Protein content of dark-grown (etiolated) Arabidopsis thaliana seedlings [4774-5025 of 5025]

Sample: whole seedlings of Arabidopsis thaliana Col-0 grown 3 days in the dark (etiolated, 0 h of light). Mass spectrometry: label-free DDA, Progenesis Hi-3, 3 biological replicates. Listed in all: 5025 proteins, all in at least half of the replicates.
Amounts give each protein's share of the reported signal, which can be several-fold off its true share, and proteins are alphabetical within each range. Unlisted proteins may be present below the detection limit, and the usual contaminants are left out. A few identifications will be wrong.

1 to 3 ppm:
gene name,accession,protein name
AAE15,Q8W471,"Long-chain-fatty-acid--[acyl-carrier-protein] ligase AEE15, chloroplastic"
ACH2,F4HU51,Acyl-CoA hydrolase 2
AERO2,Q7X9I4,Endoplasmic reticulum oxidoreductin-2
AIG2LD,A8MRP2,AIG2-like protein D
AK1,Q9LYU8,"Aspartokinase 1, chloroplastic"
AK2/AK3,O23653,"Aspartokinase 2, chloroplastic"
ARGAH2,Q9ZPF5,"Arginase 2, chloroplastic/mitochondrial"
At1g03370,Q9ZVT9,C2 and GRAM domain-containing protein At1g03370
At1g14450,Q9M9R9,NADH dehydrogenase [ubiquinone] 1 beta subcomplex subunit 3-B
At1g22660,AT1G22660,Polynucleotide adenylyltransferase family protein
At1g30730,Q9SA88,Berberine bridge enzyme-like 11
At1g33811,Q8L5Z1,GDSL esterase/lipase At1g33811
AT1G51850.2,AT1G51850.2,
At1g51860/At1g51880/At1g51810,C0LGG4,Probable LRR receptor-like serine/threonine-protein kinase At1g51860
At1g56420,AT1G56420,(thale cress) hypothetical protein
At1g57770,AT1G57770,FAD/NAD(P)-binding oxidoreductase family protein
At1g58025,AT1G58025,DNA-binding bromodomain-containing protein
At1g75140,Q9FRK5,Uncharacterized membrane protein At1g75140
At2g03430,AT2G03430,Putative ankyrin
At2g23390,AT2G23390,Uncharacterized protein
At2g32910,AT2G32910,Uncharacterized protein At2g32910
At2g46900,AT2G46900,AT2G46900 protein
At3g04470,AT3G04470,Uncharacterized protein At3g04470
At3g04820,AT3G04820,Pseudouridine synthase family protein
At3g07300,AT3G07300,Translation initiation factor eIF2B subunit beta
At3g10970,AT3G10970,Haloacid dehalogenase-like hydrolase (HAD) superfamily protein
At3g20680,AT3G20680,(thale cress) hypothetical protein
At3g26085,AT3G26085,CAAX amino terminal protease family protein
At3g27350,AT3G27350,Transcriptional regulator ATRX-like protein
At3g47010,AT3G47010,Glycosyl hydrolase family protein
At4g00090,AT4G00090,AT4g00090/F6N15_8
AT4G15820.1,AT4G15820.1,
At4g20440,AT4G20440,Small nuclear ribonucleoprotein-associated protein
At4g24100,AT4G24100,Protein kinase domain-containing protein
At4g25660,AT4G25660,At4g25660
At4g33120,AT4G33120,Uncharacterized protein
At5g01750,Q9LZX1,Protein LURP-one-related 15
At5g02940,Q8VZM7,Putative ion channel POLLUX-like 1
AT5G05040.1,AT5G05040.1,
At5g08650,Q9FNM5,"Translation factor GUF1 homolog, chloroplastic"
At5g22140,AT5G22140,FAD/NAD(P)-binding oxidoreductase family protein
At5g24060,AT5G24060,Pentatricopeptide repeat (PPR) superfamily protein
At5g24460,AT5G24460,Uncharacterized protein
At5g26760,F4K1B1,Putative RNA polymerase II subunit B1 CTD phosphatase RPAP2 homolog
AT5G42760.1,AT5G42760.1,
At5g49900,AT5G49900,Non-lysosomal glucosylceramidase
At5g59210,AT5G59210,Myosin heavy chain-like protein
At5g66470,Q8VZ74,"GTPase ERA-like, chloroplastic"
BLOS1,O22929,Biogenesis of lysosome-related organelles complex 1 subunit 1
CAD7/CAD8,Q02971,Cinnamyl alcohol dehydrogenase 7
CBC1,Q9SSA4,Serine/threonine-protein kinase 54
CBL9,Q9LTB8,Calcineurin B-like protein 9
CCS1,Q9XIA4,"Cytochrome c biogenesis protein CCS1, chloroplastic"
CML35,P30188,Probable calcium-binding protein CML35
COG2,F4JRR1,Conserved oligomeric Golgi complex subunit 2
COQ5,Q9LVC8,"2-methoxy-6-polyprenyl-1,4-benzoquinol methylase, mitochondrial"
CP12-1,O22914,"Calvin cycle protein CP12-1, chloroplastic"
CPK2,Q38870,Calcium-dependent protein kinase 2
CPN60B4,Q9C667,"Chaperonin 60 subunit beta 4, chloroplastic"
CPP1,Q9FN50,"Protein CHAPERONE-LIKE PROTEIN OF POR1, chloroplastic"
CRK34/CRK14/CRK25/…,Q9LDQ3,Cysteine-rich receptor-like protein kinase 34
CTPA1,F4KHG6,"Carboxyl-terminal-processing peptidase 1, chloroplastic"
CYP97B3,O23365,"Cytochrome P450 97B3, chloroplastic"
DHFS,F4JYE9,Dihydrofolate synthetase
ERD3,Q94II3,Probable methyltransferase PMT21
ESV1,F4I9G2,"Protein EARLY STARVATION 1, chloroplastic"
FOLD1,A2RVV7,"Bifunctional protein FolD 1, mitochondrial"
GALT5,Q8RX55,Hydroxyproline O-galactosyltransferase GALT5
GLO5,O49506,Glycolate oxidase 3
GRV2,F4IVL6,DnaJ homolog subfamily C GRV2
GRXC5,Q8GWS0,"Glutaredoxin-C5, chloroplastic"
HEXO2,Q9SYK0,Beta-hexosaminidase 2
LACS9,Q9CAP8,"Long chain acyl-CoA synthetase 9, chloroplastic"
LESV,Q5EAH9,"Protein LIKE EARLY STARVATION, chloroplastic"
LSF1,F4J117,"Phosphoglucan phosphatase LSF1, chloroplastic"
LTP2,Q9S7I3,Non-specific lipid-transfer protein 2
MRS2-11,Q058N4,"Magnesium transporter MRS2-11, chloroplastic"
NADK2,Q9C5W3,"NAD kinase 2, chloroplastic"
ndhT,Q9SMS0,"NAD(P)H-quinone oxidoreductase subunit T, chloroplastic"
NOC4,F4IMH3,Protein NUCLEOLAR COMPLEX ASSOCIATED 4
OVA5,Q9LJE2,"Lysine--tRNA ligase, chloroplastic/mitochondrial"
PBL27,Q1PDV6,Serine/threonine-protein kinase PBL27
PFK2,Q9FIK0,ATP-dependent 6-phosphofructokinase 2
PGDH2,O04130,"D-3-phosphoglycerate dehydrogenase 2, chloroplastic"
PI4KA1,Q9SXA1,Phosphatidylinositol 4-kinase alpha 1
PRA1E,Q9FRR1,PRA1 family protein E
REC3,F4HZK4,Protein REDUCED CHLOROPLAST COVERAGE 3
RH42,Q8H0U8,DEAD-box ATP-dependent RNA helicase 42
RICE2,Q9FNG3,Protein RISC-INTERACTING CLEARING 3'-5' EXORIBONUCLEASE 2
RPL21M,Q8L9A0,Large ribosomal subunit protein bL21m
SCPL24,Q9M099,Serine carboxypeptidase 24
SMD3A,Q9S7E6,Small nuclear ribonucleoprotein SmD3a
SOT18,Q9C9C9,Cytosolic sulfotransferase 18
SPS4,F4JLK2,Sucrose-phosphate synthase 4
STN7,Q9S713,"Serine/threonine-protein kinase STN7, chloroplastic"
STN8,Q9LZV4,"Serine/threonine-protein kinase STN8, chloroplastic"
STR10,Q9SR92,Rhodanese-like domain-containing protein 10
UBA2B,O80678,UBP1-associated protein 2B
UGE2/UGE5,Q9T0A7,UDP-glucose 4-epimerase 2
UGT73B5,Q9ZQG4,UDP-glycosyltransferase 73B5
UGT88A1,Q9LK73,UDP-glycosyltransferase 88A1
UKL3,Q8VYB2,Uridine kinase-like protein 3
VPS33,Q94KJ7,Vacuolar protein-sorting-associated protein 33 homolog
XI-2/XI-B/XI-H,Q9LKB9,Myosin-6
XTH22,Q38857,Xyloglucan endotransglucosylase/hydrolase protein 22
ycf4,P56788,Photosystem I assembly protein Ycf4

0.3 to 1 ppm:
gene,accession,protein name
ABCC14,Q9LZJ5,ABC transporter C family member 14
ABCF5/ABCF2,Q9LV93,ABC transporter F family member 5
ADS3,Q949X0,"Palmitoyl-monogalactosyldiacylglycerol delta-7 desaturase, chloroplastic"
ARP2,P22738,Large ribosomal subunit protein uL3y
At1g01970,Q9LPC4,Pentatricopeptide repeat-containing protein At1g01970
At1g04350,P93824,1-aminocyclopropane-1-carboxylate oxidase homolog 6
At1g14170,AT1G14170,F7A19.25 protein
At1g14820,AT1G14820,AT1G14820 protein
At1g16270,AT1G16270,Putative Ser/Thr protein kinase
At1g18060,AT1G18060,Uncharacterized protein
AT1G19740.1,AT1G19740.1,
At1g26761,AT1G26761,Arabinanase/levansucrase/invertase
At1g29700,AT1G29700,(thale cress) hypothetical protein
At1g50020,AT1G50020,F2J10.10 protein
At1g50575,AT1G50575,(thale cress) hypothetical protein
At1g64500,AT1G64500,F1N19.7
At1g64880,AT1G64880,S5 DRBM domain-containing protein
AT1G71920.2,AT1G71920.2,
At2g27140,AT2G27140,At2g27140
At2g27285,AT2G27285,Nuclear speckle splicing regulatory protein 1 N-terminal domain-containing protein
At2g42770,AT2G42770,Expressed protein
At2g43180,AT2G43180,Phosphoenolpyruvate carboxylase family protein
At3g04650,AT3G04650,AT3g04650/F7O18_13
AT3G06670.1,AT3G06670.1,
At3g07140,AT3G07140,GPI transamidase component Gpi16 subunit family protein
At3g17330,AT3G17330,YTH domain-containing family protein
At3g24080,AT3G24080,KRR1 family protein
At3g24180,AT3G24180,Non-lysosomal glucosylceramidase
At3g25820,AT3G25820,AT3G25820 protein
At3g28670,AT3G28670,At3g28670
At3g46630,AT3G46630,Uncharacterized protein
At3g49320,AT3G49320,Metal-dependent protein hydrolase
At3g53470,AT3G53470,"2,3-bisphosphoglycerate-independent phosphoglycerate mutase"
At3g59040,Q9LYT2,Pentatricopeptide repeat-containing protein At3g59040
At4g01037,A0MFS5,"Protein WHAT'S THIS FACTOR 1 homolog, chloroplastic"
AT4G08810.1,AT4G08810.1,
At4g14200,AT4G14200,Uncharacterized protein At4g14200
At4g21660,AT4G21660,Spliceosome associated protein-like
At4g24130,AT4G24130,(thale cress) hypothetical protein
At4g29440,AT4G29440,Uncharacterized protein AT4g29440
At4g30330,AT4G30330,Small nuclear ribonucleoprotein E
At4g38550,AT4G38550,Phospholipase-like protein (PEARLI 4) family protein
At5g08500,AT5G08500,Transmembrane CLPTM1 family protein
At5g11330,AT5G11330,FAD-binding domain-containing protein
At5g14430,Q8VZV7,Probable methyltransferase PMT9
At5g16930,AT5G16930,AAA+ ATPase domain-containing protein
At5g17000,AT5G17000,2-alkenal reductase [NAD(P)(+)]
At5g19130,AT5G19130,GPI transamidase component family protein / Gaa1-like family protein
At5g49530,AT5G49530,SIN-like family protein
At5g53070,AT5G53070,Large ribosomal subunit protein bL9c
At5g62290,Q9LVA7,Chloride conductance regulatory protein ICln
BGLU18,Q9SE50,Beta-D-glucopyranosyl abscisate beta-glucosidase
CEP1,Q9FGR9,KDEL-tailed cysteine endopeptidase CEP1
CLPD,P42762,"Chaperone protein ClpD, chloroplastic"
DDB1B,O49552,DNA damage-binding protein 1b
DJ1C,Q8VY09,Protein DJ-1 homolog C
ELI5,Q8RY79,Phenylacetaldehyde synthase
EXL5,Q9SII5,Protein EXORDIUM-like 5
FBN5,Q5M755,"Fibrillin-5, chloroplastic"
FHY1,Q84VZ1,"Flavin mononucleotide hydrolase 1, chloroplatic"
GBSS1,Q9MAQ0,"Granule-bound starch synthase 1, chloroplastic/amyloplastic"
GH3.5,O81829,Indole-3-acetic acid-amido synthetase GH3.5
HP30-1,Q9SCK3,Chloroplastic import inner membrane translocase subunit HP30-1
IMPDH,P47996,Inosine-5'-monophosphate dehydrogenase 1
KLCR2,Q9LII8,Protein KINESIN LIGHT CHAIN-RELATED 2
LCY1,Q38933,"Lycopene beta cyclase, chloroplastic"
LUT2,Q38932,"Lycopene epsilon cyclase, chloroplastic"
NFYB3/NFYB2,O23310,Nuclear transcription factor Y subunit B-3
NMNAT,F4K687,Nicotinamide/nicotinic acid mononucleotide adenylyltransferase
OEP80,Q9C5J8,"Outer envelope protein 80, chloroplastic"
OHP2,Q9FEC1,"Light-harvesting complex-like protein OHP2, chloroplastic"
PBS1,Q9FE20,Serine/threonine-protein kinase PBS1
PER35,Q96510,Peroxidase 35
PGPP1,Q9LXR9,"Phosphatidylglycerophosphate phosphatase 1, chloroplastic/mitochondrial"
PRS3,Q93Z66,"Ribose-phosphate pyrophosphokinase 3, chloroplastic"
PSAG,Q9S7N7,"Photosystem I reaction center subunit V, chloroplastic"
RABA6A,Q9C9U7,Ras-related protein RABA6a
RH5,Q9C551,DEAD-box ATP-dependent RNA helicase 5
RPL27B/RPL27A,Q8LCL3,Large ribosomal subunit protein eL27y
RTNLB4,Q9FFS0,Reticulon-like protein B4
SAD2,F4IRR2,Importin beta-like SAD2
SEC15B,F4JHH5,Exocyst complex component SEC15B
SEH1,Q93VR9,Protein SEH1
SFR2,Q93Y07,"Galactolipid galactosyltransferase SFR2, chloroplastic"
SRK2I,Q39193,Serine/threonine-protein kinase SRK2I
SSL11,P92976,Protein STRICTOSIDINE SYNTHASE-LIKE 11
SSL4,Q9SD07,Protein STRICTOSIDINE SYNTHASE-LIKE 4
STL2,Q9SCN0,Probable glycosyltransferase STELLO2
SUS2,Q00917,Sucrose synthase 2
SWAP1,O49570,SUPPRESSOR-OF-WHITE-APRICOT/SURP RNA-binding domain containing protein 1
TBL45,O80872,Protein trichome birefringence-like 45
THA2,Q9FPH3,Probable low-specificity L-threonine aldolase 2
TOPP2,P48482,Serine/threonine-protein phosphatase PP1 isozyme 2
UGT71B1,Q9LSY9,UDP-glycosyltransferase 71B1
UGT74C1,Q9SKC1,UDP-glycosyltransferase 74C1
UGT79B2/UGT79B4/UGT79B3,Q9T080,UDP-glycosyltransferase 79B2
VIP4,Q9FNQ0,Protein LEO1 homolog
VIR,F4J8G7,Protein virilizer homolog
VPS54,F4JT76,"Vacuolar protein sorting-associated protein 54, chloroplastic"
WAP,O64584,WPP domain-associated protein
XTH6,Q8LF99,Probable xyloglucan endotransglucosylase/hydrolase protein 6

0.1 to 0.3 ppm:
gene name,accession,name
A3G2XYLT,Q9LVW3,Anthocyanidin 3-O-glucoside 2'''-O-xylosyltransferase
ACA1,O04846,"Alpha carbonic anhydrase 1, chloroplastic"
ARR1,Q940D0,Two-component response regulator ARR1
At1g28400,AT1G28400,F3M18.16
At1g33700,AT1G33700,Non-lysosomal glucosylceramidase
At1g64110,AT1G64110,AT1G64110 protein
At2g35800,AT2G35800,EF-hand domain-containing protein
At3g11560,AT3G11560,Uncharacterized protein At3g11560
At3g19800,Q9C5M1,"Large ribosomal RNA subunit accumulation protein YCED homolog 2, chloroplastic"
At3g28270,Q9LHD9,UPF0496 protein At3g28270
At3g30841,AT3G30841,Metalloenzyme domain-containing protein
At5g10770,Q8S9J6,Aspartyl protease family protein At5g10770
At5g24165,AT5G24165,(thale cress) hypothetical protein
COG3,F4HQ84,Conserved oligomeric Golgi complex subunit 3
CPLS1,Q9SX29,"ATP-dependent Clp protease adapter protein CLPS1, chloroplastic"
DCAF1,Q9M086,DDB1- and CUL4-associated factor homolog 1
FTSHI5,F4J3N2,"Probable inactive ATP-dependent zinc metalloprotease FTSHI 5, chloroplastic"
ndhF,P56752,"NAD(P)H-quinone oxidoreductase subunit 5, chloroplastic"
NUDT15,Q8GYB1,"Nudix hydrolase 15, mitochondrial"
PCR8,Q9M815,Protein PLANT CADMIUM RESISTANCE 8
RPL13AC,Q9SVR0,Large ribosomal subunit protein uL13x
SCPL46,Q8VY01,Serine carboxypeptidase-like 46
SLP1,Q8L774,Shewanella-like protein phosphatase 1
SSU3,Q9LYT7,3-isopropylmalate dehydratase small subunit 3
TIC20-II,O82251,"Protein TIC 20-II, chloroplastic"
UGLYAH,Q8GXV5,(S)-ureidoglycine aminohydrolase
UGT75C1,Q0WW21,UDP-glycosyltransferase 75C1

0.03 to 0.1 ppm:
gene name,accession,description
AOC1,Q9LS03,"Allene oxide cyclase 1, chloroplastic"
AT1G42470.1,AT1G42470.1,
At2g34740,O64583,Probable protein phosphatase 2C 28
At2g35260,AT2G35260,CAAX prenyl protease 2/Lysostaphin resistance protein A-like domain-containing protein
At3g29760,AT3G29760,Mitochondrial import inner membrane translocase subunit TIM50
At5g50100,Q8W485,"Uncharacterized protein At5g50100, chloroplastic"
ChlADR2,Q9SQR2,"NADPH-dependent aldehyde reductase 2, chloroplastic"
CRWN4,Q9FLH0,Protein CROWDED NUCLEI 4
CYP71B6,O65787,Cytochrome P450 71B6
MIND1,Q9MBA2,"Septum site-determining protein minD homolog, chloroplastic"
PGIP2,Q9M5J8,Polygalacturonase inhibitor 2
PIR,Q5S2C3,Protein PIR
STO9,Q9FX55,Cytosolic sulfotransferase 9

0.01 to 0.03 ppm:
symbol,accession,protein name
At4g12830,AT4G12830,AT4g12830/T20K18_180
At5g38520,AT5G38520,AB hydrolase-1 domain-containing protein
HDA14,Q941D6,"Histone deacetylase 14, chloroplastic"

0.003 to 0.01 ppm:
gene,protein id,description
DEGP8,Q9LU10,"Protease Do-like 8, chloroplastic"

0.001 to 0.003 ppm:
symbol,accession,description
TIR,Q9SSN3,Toll/interleukin-1 receptor-like protein